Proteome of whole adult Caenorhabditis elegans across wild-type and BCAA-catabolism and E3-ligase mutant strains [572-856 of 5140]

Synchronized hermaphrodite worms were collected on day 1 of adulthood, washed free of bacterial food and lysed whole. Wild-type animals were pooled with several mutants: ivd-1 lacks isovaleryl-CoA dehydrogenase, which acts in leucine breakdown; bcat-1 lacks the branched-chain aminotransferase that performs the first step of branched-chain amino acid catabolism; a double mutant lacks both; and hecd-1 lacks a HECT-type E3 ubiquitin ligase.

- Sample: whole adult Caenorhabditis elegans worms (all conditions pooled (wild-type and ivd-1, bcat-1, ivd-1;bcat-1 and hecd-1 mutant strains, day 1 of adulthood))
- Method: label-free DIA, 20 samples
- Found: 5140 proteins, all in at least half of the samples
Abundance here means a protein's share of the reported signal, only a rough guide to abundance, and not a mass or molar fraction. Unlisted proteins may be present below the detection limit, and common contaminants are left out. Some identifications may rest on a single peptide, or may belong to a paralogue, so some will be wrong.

572. CELE_R04F11.2 (ATP synthase F(0) complex subunit e, mitochondrial) [0.026%]
573. pdha-1 (Probable pyruvate dehydrogenase E1 component subunit alpha, mitochondrial) [0.026%]
574. eif-6 (Eukaryotic translation initiation factor 6) [0.026%]
575. msp-55 (Major sperm protein 55/57) [0.026%]
576. fasn-1 (Fatty Acid SyNthase) [0.026%]
577. tdpt-1 (5'-tyrosyl-DNA phosphodiesterase) [0.026%]
578. alh-6 (ALdehyde deHydrogenase) [0.026%]
579. C06G3.5 (adenosine deaminase) [0.026%]
580. pas-6 (Proteasome subunit alpha type-1) [0.026%]
581. vha-2 (V-type proton ATPase 16 kDa proteolipid subunit 2/3) [0.026%]
582. upp-1 (Uridine and thymidine phosphorylase) [0.026%]
583. CELE_F57F5.1 (Peptidase C1A papain C-terminal domain-containing protein) [0.026%]
584. dlc-1 (Dynein light chain 1, cytoplasmic) [0.026%]
585. CELE_Y55F3AM.13 (FH2 domain-containing protein) [0.026%]
586. CELE_F52A8.1 (Uncharacterized protein) [0.026%]
587. nlt-1 (Non-specific lipid-transfer protein-like 1) [0.026%]
588. vbh-1 (Vasa-and Belle-like Helicase) [0.026%]
589. asp-2 (ASpartyl Protease) [0.026%]
590. pyc-1 (Pyruvate carboxylase 1) [0.026%]
591. CELE_E01G4.6 (CPG4 domain-containing protein) [0.026%]
592. cyp-34a6 (CYtochrome P450 family) [0.025%]
593. plin-1 (Perilipin-1 homolog) [0.025%]
594. copb-1 (Coatomer subunit beta) [0.025%]
595. qars-1 (Probable glutamine--tRNA ligase) [0.025%]
596. cogc-1 (Conserved oligomeric Golgi complex subunit 1) [0.025%]
597. C32D5.8 (protein-disulfide reductase) [0.025%]
598. eif-3.I (Eukaryotic translation initiation factor 3 subunit I) [0.025%]
599. lmp-1 (LAMP family protein lmp-1) [0.025%]
600. fat-4 (Delta(5) fatty acid desaturase fat-4) [0.025%]
601. CELE_ZC373.2 (Secreted protein) [0.025%]
602. ifa-1 (Intermediate filament protein ifa-1) [0.025%]
603. pas-4 (Proteasome subunit alpha type-7) [0.025%]
604. CELE_F31D4.9 (NADH dehydrogenase [ubiquinone] 1 alpha subcomplex subunit 1) [0.025%]
605. abce-1 (ABC transporter, class E) [0.025%]
606. dpy-18 (Prolyl 4-hydroxylase subunit alpha-1) [0.025%]
607. gpb-1 (Guanine nucleotide-binding protein subunit beta-1) [0.025%]
608. C27H6.8 (MYG1 protein C27H6.8) [0.025%]
609. cif-1 (COP9/Signalosome and eIF3 complex-shared subunit 1) [0.024%]
610. CELE_W09C5.7 (SAC domain-containing protein) [0.024%, detected in 19 of 20]
611. F08B12.4 (Uncharacterized protein F08B12.4) [0.024%]
612. B0272.3 (Probable 3-hydroxyacyl-CoA dehydrogenase B0272.3) [0.024%]
613. pfd-3 (Probable prefoldin subunit 3) [0.024%]
614. lys-1 (Lysozyme-like protein 1) [0.024%]
615. cah-4 (Carbonic AnHydrase) [0.024%]
616. eif-3.H (Eukaryotic translation initiation factor 3 subunit H) [0.024%]
617. eif-3.D (Eukaryotic translation initiation factor 3 subunit D) [0.024%]
618. snr-6 (Probable small nuclear ribonucleoprotein E) [0.024%]
619. nep-17 (NEPrilysin metallopeptidase family) [0.024%]
620. CELE_T09B4.8 (Alanine--glyoxylate aminotransferase 2, mitochondrial) [0.024%]
621. lars-1 (Leucine--tRNA ligase) [0.024%]
622. nola-3 (Putative H/ACA ribonucleoprotein complex subunit 3) [0.024%]
623. col-93 (COLlagen) [0.024%]
624. ran-4 (Probable nuclear transport factor 2) [0.024%]
625. zig-1 (Zwei Ig domain protein zig-1) [0.024%]
626. C48B6.10 (Small integral membrane protein 15) [0.024%]
627. ostb-1 (Dolichyl-diphosphooligosaccharide--protein glycosyltransferase 48 kDa subunit) [0.024%]
628. C16A3.5 (NADH dehydrogenase [ubiquinone] 1 beta subcomplex subunit 9) [0.024%]
629. CELE_Y71H2AM.5 (Cytochrome oxidase c subunit VIb) [0.024%]
630. let-92 (Serine/threonine-protein phosphatase 2A catalytic subunit) [0.024%]
631. unc-22 (Twitchin) [0.023%]
632. rad-23 (UV excision repair protein RAD23) [0.023%]
633. nduf-5 (NADH Ubiquinone oxidoreductase Fe-S protein) [0.023%]
634. sqv-4 (UDP-glucose 6-dehydrogenase) [0.023%]
635. sod-2 (Superoxide dismutase [Mn] 1, mitochondrial) [0.023%]
636. perm-4 (PERMeable eggshell) [0.023%]
637. ttr-51 (TransThyretin-Related family domain) [0.023%]
638. inos-1 (INOsitol-3-phosphate Synthase) [0.023%]
639. map-2 (Methionine aminopeptidase 2) [0.023%]
640. K12H4.7 (Putative serine protease K12H4.7) [0.023%]
641. CELE_F36A2.7 (Cytochrome c oxidase subunit 4) [0.023%]
642. pgl-3 (Guanyl-specific ribonuclease pgl-3) [0.023%]
643. gst-10 (Glutathione S-transferase P 10) [0.023%]
644. col-184 (COLlagen) [0.023%]
645. eif-3.K (Eukaryotic translation initiation factor 3 subunit K) [0.023%]
646. cpn-1 (CPN-1) [0.023%]
647. manf-1 (Mesencephalic astrocyte-derived neurotrophic factor homolog) [0.023%]
648. CELE_F22B8.7 (MOSC domain-containing protein) [0.023%]
649. asp-3 (Aspartic protease 3) [0.023%]
650. cogc-6 (Conserved oligomeric Golgi complex subunit 6) [0.023%]
651. pdk-1 (3-phosphoinositide-dependent protein kinase 1) [0.023%]
652. laf-1 (ATP-dependent RNA helicase laf-1) [0.023%]
653. CELE_R151.2 (ribose-phosphate diphosphokinase) [0.022%]
654. npp-9 (Nuclear Pore complex Protein) [0.022%]
655. F37H8.5 (GILT-like protein F37H8.5) [0.022%]
656. clik-2 (Calponin-like protein clik-2) [0.022%]
657. vab-10 (VAB-10A protein) [0.022%]
658. CELE_D1086.10 (DUF281 domain-containing protein) [0.022%]
659. nog-1 (Nucleolar GTP-binding protein 1) [0.022%]
660. eif-2A (Eukaryotic translation initiation factor 2A) [0.022%]
661. mtrr-1 (Methionine synthase reductase) [0.022%]
662. rab-6.2 (Ras-related protein rab-6.2) [0.022%]
663. rpn-6.1 (Probable 26S proteasome regulatory subunit rpn-6.1) [0.022%]
664. rho-1 (Ras-like GTP-binding protein rhoA) [0.022%]
665. F09B12.3 (Putative phospholipase B-like 2) [0.022%]
666. icl-1 (Bifunctional glyoxylate cycle protein) [0.022%]
667. CELE_T03F7.5 (Serpentine Receptor, class E (Epsilon)) [0.022%, detected in 18 of 20]
668. perm-2 (PERMeable eggshell) [0.022%]
669. abcf-1 (ABC transporter, class F) [0.022%]
670. rpn-9 (Proteasome Regulatory Particle, Non-ATPase-like) [0.022%]
671. irg-7 (Protein irg-7) [0.022%]
672. chch-3 (MICOS complex subunit MIC19) [0.022%]
673. pmt-1 (Phosphoethanolamine N-methyltransferase 1) [0.022%]
674. CELE_F55H12.4 (DB domain-containing protein) [0.022%]
675. rars-1 (Probable arginine--tRNA ligase, cytoplasmic) [0.022%]
676. B0334.3 (2-hydroxyacyl-CoA lyase) [0.022%]
677. dao-5 (Nucleolar protein dao-5) [0.022%]
678. ncs-2 (Neuronal calcium sensor 2) [0.022%]
679. rop-1 (RNA-binding protein RO60) [0.021%]
680. cey-1 (C. Elegans Y-box) [0.021%]
681. CELE_R05F9.6 (phosphoglucomutase (alpha-D-glucose-1,6-bisphosphate-dependent)) [0.021%]
682. ile-1 (ERGIC-53-like protein) [0.021%]
683. eif-3.L (Eukaryotic translation initiation factor 3 subunit L) [0.021%]
684. pgam-5 (Serine/threonine-protein phosphatase Pgam5, mitochondrial) [0.021%]
685. smo-1 (Small ubiquitin-related modifier) [0.021%]
686. CELE_F49H12.5 (Thioredoxin domain-containing protein) [0.021%]
687. CELE_Y43F4B.5 (Phosphoglucomutase-2) [0.021%]
688. CELE_R02D3.1 (Saccharopine dehydrogenase) [0.021%]
689. daf-22 (Non-specific lipid-transfer protein-like 2) [0.021%]
690. sptl-1 (Serine palmitoyltransferase 1) [0.021%]
691. zig-12 (2 (Zwei) IG domain protein) [0.021%]
692. acs-4 (Fatty Acid CoA Synthetase family) [0.021%]
693. pqn-59 (Prion-like (glutamine/asparagine-rich) domain bearing protein pqn-59) [0.021%]
694. gcsh-2 (Glycine cleavage system H protein) [0.021%]
695. sucg-1 (Succinate--CoA ligase [GDP-forming] subunit beta, mitochondrial) [0.021%]
696. CELE_Y53G8AL.2 (NADH dehydrogenase [ubiquinone] 1 alpha subcomplex subunit 9, mitochondrial) [0.021%]
697. gcn-1 (GCN (Yeast General Control Nondrepressible) homolog) [0.021%]
698. sar-1 (Small COPII coat GTPase SAR1) [0.021%]
699. adh-5 (Alcohol dehydrogenase class-3) [0.021%]
700. cth-2 (Putative cystathionine gamma-lyase 2) [0.021%]
701. aagr-3 (Acid Alpha Glucosidase Relate) [0.021%]
702. ctsa-1.2 (Serine carboxypeptidase ctsa-1.2) [0.021%]
703. vha-9 (Probable V-type proton ATPase subunit F) [0.021%]
704. far-6 (Fatty Acid/Retinol binding protein) [0.021%]
705. CELE_K10C2.1 (Carboxypeptidase) [0.021%]
706. rpn-8 (Proteasome Regulatory Particle, Non-ATPase-like) [0.021%]
707. CELE_F56A8.3 (Disease resistance R13L4/SHOC-2-like LRR domain-containing protein) [0.021%]
708. CELE_F23H11.5 (Deltamethrin resistance protein prag01 domain-containing protein) [0.021%]
709. dhs-25 (DeHydrogenases, Short chain) [0.021%]
710. rpt-3 (Probable 26S proteasome regulatory subunit 6B) [0.021%]
711. tbb-4 (Tubulin beta-4 chain) [0.021%]
712. ule-3 (Uterine Lumin Expressed/locailized) [0.021%]
713. pmp-5 (Peroxisomal Membrane Protein related) [0.021%]
714. sir-2.4 (NAD-dependent protein deacetylase sir-2.4) [0.02%]
715. CELE_F56F11.4 (AAA+ ATPase domain-containing protein) [0.02%]
716. nlp-31/nlp-29/nlp-28 (Neuropeptide-like protein 31) [0.02%]
717. rpn-1 (Proteasome Regulatory Particle, Non-ATPase-like) [0.02%]
718. pccb-1 (Propionyl Coenzyme A Carboxylase Beta subunit) [0.02%]
719. cars-1 (Cysteinyl Amino-acyl tRNA Synthetase) [0.02%]
720. har-1 (Hemiasterlin resistant protein 1) [0.02%]
721. pbs-4 (Proteasome subunit beta type-2) [0.02%]
722. ddp-1 (Mitochondrial import inner membrane translocase subunit Tim8) [0.02%]
723. CELE_T25C12.3 (C-type LECtin) [0.02%]
724. pas-2 (Proteasome subunit alpha type-2) [0.02%]
725. ule-5 (Uterine Lumin Expressed/locailized) [0.02%]
726. cand-1 (Cullin-associated NEDD8-dissociated protein 1) [0.02%]
727. rpn-12 (26S proteasome non-ATPase regulatory subunit 8) [0.02%]
728. pbs-6 (Proteasome subunit beta type-1) [0.02%]
729. ufm-1 (Ubiquitin-fold modifier 1) [0.02%]
730. alh-12 (ALdehyde deHydrogenase) [0.02%]
731. gas-1 (Probable NADH dehydrogenase [ubiquinone] iron-sulfur protein 2, mitochondrial) [0.02%]
732. CELE_T19B10.2 (DUF19 domain-containing protein) [0.02%]
733. epi-1 (Laminin-like protein epi-1) [0.02%]
734. nst-1 (Guanine nucleotide-binding protein-like 3 homolog) [0.02%]
735. nlp-24 (Neuropeptide-Like Protein) [0.02%]
736. yars-1 (Tyrosine--tRNA ligase) [0.02%]
737. ttr-2 (Transthyretin-like protein 2) [0.02%]
738. alh-13 (Probable delta-1-pyrroline-5-carboxylate synthase) [0.02%]
739. baf-1 (Barrier-to-autointegration factor 1) [0.02%]
740. ssp-16 (Sperm-specific class P protein 16) [0.02%]
741. deb-1 (Vinculin) [0.02%]
742. vap-1 (Venom allergen-like protein) [0.02%]
743. mthf-1 (Probable methylenetetrahydrofolate reductase (NADPH)) [0.02%]
744. ima-3 (Importin subunit alpha-3) [0.02%]
745. btb-7 (BTB (Broad/complex/Tramtrack/Bric a brac) domain protein) [0.02%]
746. CELE_Y39G8B.1 (NADP-dependent oxidoreductase domain-containing protein) [0.02%]
747. gst-5 (Probable glutathione S-transferase 5) [0.02%]
748. B0491.5 (Complex I-B14.7) [0.02%]
749. CELE_F46H5.7 (AMPK1_CBM domain-containing protein) [0.02%]
750. cchl-1 (Probable holocytochrome-c-type synthase) [0.019%]
751. sod-1 (Superoxide dismutase [Cu-Zn]) [0.019%]
752. copg-1 (Probable coatomer subunit gamma) [0.019%]
753. pod-2 (Acetyl-CoA carboxylase) [0.019%]
754. hrpk-1 (Heterogeneous nuclear ribonucleoprotein K homolog) [0.019%]
755. ugt-22 (UDP-glucuronosyltransferase) [0.019%]
756. rpn-5 (Proteasome Regulatory Particle, Non-ATPase-like) [0.019%]
757. tpp-2 (Tripeptidyl-peptidase 2) [0.019%]
758. Y48A6B.3 (Putative H/ACA ribonucleoprotein complex subunit 2-like protein) [0.019%]
759. acly-1 (Probable ATP-citrate synthase) [0.019%]
760. idhg-1 (Isocitrate dehydrogenase) [0.019%]
761. ifd-2 (Intermediate filament protein ifd-2) [0.019%]
762. maph-1.1 (Microtubule-associated protein homolog maph-1.1) [0.019%]
763. CELE_T20D3.2 (DUF19 domain-containing protein) [0.019%]
764. natb-1 (N-terminal AceTyltransferase B (NatB) complex, catalytic subunit, homolog) [0.019%, detected in 18 of 20]
765. CELE_F53F4.11 (Ribosomal L1 domain-containing protein) [0.019%]
766. prp-21 (Pre-RNA processing 21) [0.019%]
767. eif-2beta (Eukaryotic translation initiation factor 2 subunit 2) [0.019%]
768. mccc-1 (MethylCrotonoyl-Coenzyme A Carboxylase (Alpha)) [0.019%]
769. cytb-5.2 (YTochrome B) [0.019%]
770. eif-1 (Eukaryotic Initiation Factor) [0.019%]
771. prp-19 (Pre-mRNA-processing factor 19) [0.019%]
772. CELE_VF13D12L.3 (Malate dehydrogenase) [0.019%]
773. dbt-1 (Lipoamide acyltransferase component of branched-chain alpha-keto acid dehydrogenase complex, mitochondrial) [0.018%]
774. alh-4 (Aldehyde dehydrogenase) [0.018%]
775. mmcm-1 (Probable methylmalonyl-CoA mutase, mitochondrial) [0.018%]
776. vha-6 (V-type proton ATPase 116 kDa subunit a 3) [0.018%]
777. CELE_Y62H9A.4 (DUF4362 domain-containing protein) [0.018%]
778. ehbp-1 (EH (Eps-15-homology) domain Binding Protein family) [0.018%]
779. C01G10.8 (Activator of Hsp90 ATPase AHSA1-like N-terminal domain-containing protein) [0.018%]
780. gst-36 (Probable glutathione S-transferase gst-36) [0.018%]
781. sec-23 (Yeast SEC homolog) [0.018%]
782. gst-20 (Glutathione S-Transferase) [0.018%]
783. vpr-1 (Major sperm protein) [0.018%]
784. lec-8 (Probable galaptin lec-8) [0.018%]
785. lfi-1 (Lin-5 (Five) Interacting protein) [0.018%]
786. gsy-1 (Glycogen [starch] synthase) [0.018%]
787. ampd-1 (AMP deaminase) [0.018%]
788. men-1 (Malic enzyme) [0.018%]
789. CELE_Y71H10B.1 (Cytosolic purine 5'-nucleotidase) [0.018%]
790. pah-1 (Phenylalanine-4-hydroxylase) [0.018%]
791. yop-1 (Receptor expression-enhancing protein) [0.018%]
792. clec-63 (C-type LECtin) [0.018%]
793. snr-4 (Probable small nuclear ribonucleoprotein Sm D2) [0.018%]
794. clic-1 (Clathrin light chain) [0.018%]
795. C02D5.4 (Glutathione S-transferase omega) [0.018%]
796. CELE_K03E5.2 (CaLponIn-liKe proteins) [0.018%]
797. vha-19 (V-type proton ATPase subunit S1) [0.018%]
798. gly-8 (Probable N-acetylgalactosaminyltransferase 8) [0.018%]
799. C39D10.7 (Chitin-binding type-2 domain-containing protein) [0.018%]
800. eif-3.G (Eukaryotic translation initiation factor 3 subunit G) [0.018%]
801. col-181 (COLlagen) [0.018%]
802. nsun-1 (26S rRNA (cytosine-C(5))-methyltransferase nsun-1) [0.018%]
803. acs-14 (Fatty Acid CoA Synthetase family) [0.018%]
804. srpa-72 (Signal recognition particle subunit SRP72) [0.017%]
805. snr-3 (Probable small nuclear ribonucleoprotein Sm D1) [0.017%]
806. ddx-17 (DEAD boX helicase homolog) [0.017%]
807. CELE_ZK809.3 (NADH dehydrogenase [ubiquinone] 1 beta subcomplex subunit 6) [0.017%]
808. cisd-1 (CDGSH Iron Sulfur Domain protein homolog) [0.017%]
809. F54A3.5 (MICOS complex subunit Mic10) [0.017%]
810. hrpa-1 (Heterogeneous nuclear ribonucleoprotein A1) [0.017%]
811. ego-1 (Enhancer of Glp-One (Glp-1)) [0.017%]
812. pod-1 (Coronin-7) [0.017%]
813. atad-3 (ATPase family AAA domain-containing protein 3) [0.017%]
814. spp-14 (SaPosin-like Protein family) [0.017%]
815. CELE_F37C12.3 (Acyl carrier protein) [0.017%]
816. hpo-19 (NADH-cytochrome b5 reductase) [0.017%]
817. ngp-1 (Nucleolar GTP-binding protein 2) [0.017%]
818. CELE_M60.4 (MARVEL domain-containing protein) [0.017%]
819. pgp-6 (P-GlycoProtein related) [0.017%]
820. unc-78 (Actin-interacting protein 1) [0.017%]
821. C05D11.1 (Uncharacterized protein C05D11.1) [0.017%]
822. C34C12.8 (GrpE protein homolog, mitochondrial) [0.017%]
823. nmt-1 (Probable glycylpeptide N-tetradecanoyltransferase) [0.017%]
824. skr-1 (Skp1-related protein) [0.017%]
825. rab-7 (RAB family) [0.017%]
826. C34E7.4 (GM2 Activator Protein family member) [0.017%]
827. spg-7 (AFG3-like protein spg-7) [0.017%]
828. CELE_ZK6.11 (CUB_2 domain-containing protein) [0.017%]
829. nuo-1 (NADH Ubiquinone Oxidoreductase) [0.017%]
830. prx-12 (Peroxisome assembly protein 12) [0.017%]
831. gyf-1 (GYF domain-containing protein gyf-1) [0.017%]
832. pyr-1 (Multifunctional protein pyr-1) [0.016%]
833. ubc-9 (SUMO-conjugating enzyme UBC9) [0.016%]
834. dhs-6 (DeHydrogenases, Short chain) [0.016%]
835. csr-1 (Chromosome-Segregation and RNAi deficient) [0.016%]
836. cpt-2 (Carnitine Palmitoyl Transferase) [0.016%]
837. gale-1 (UDP-glucose 4-epimerase) [0.016%]
838. CELE_Y54F10AM.5 (NADH dehydrogenase [ubiquinone] 1 alpha subcomplex subunit 8) [0.016%]
839. CELE_E04F6.15 (DeHydrogenases, Short chain) [0.016%]
840. glrx-5 (Glutaredoxin) [0.016%]
841. let-2 (Collagen alpha-2(IV) chain) [0.016%]
842. hpo-34 (Protein kinase domain-containing protein) [0.016%]
843. rpt-6 (26S proteasome regulatory subunit 8) [0.016%]
844. ima-2 (Importin subunit alpha-2) [0.016%]
845. nud-1 (Aspergillus NUclear Division related) [0.016%]
846. ubql-1 (Ubiquilin) [0.016%]
847. ruvb-1 (RuvB-like 1) [0.016%]
848. ZK686.3 (Probable dolichyl-diphosphooligosaccharide--protein glycosyltransferase subunit 3) [0.016%]
849. CELE_F47G9.1 (GOLD domain-containing protein) [0.016%]
850. CELE_K08D12.3 (CCHC-type domain-containing protein) [0.016%]
851. mag-1 (Protein mago nashi homolog) [0.016%]
852. dhs-12 (DeHydrogenases, Short chain) [0.016%]
853. usp-5 (Ubiquitinyl hydrolase 1) [0.016%]
854. emb-8 (NADPH--cytochrome P450 reductase) [0.016%]
855. rpn-11 (26S proteasome non-ATPase regulatory subunit 14) [0.016%]
856. gst-27 (Glutathione S-Transferase) [0.016%]